myo-Inositol phosphate

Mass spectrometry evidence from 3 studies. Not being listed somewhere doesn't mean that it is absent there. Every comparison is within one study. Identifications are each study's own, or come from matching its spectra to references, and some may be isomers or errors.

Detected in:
* liver (Homo sapiens)	1 study
* gastrocnemius muscle (Mus musculus)	1 study
* blood plasma (Mus musculus)	1 study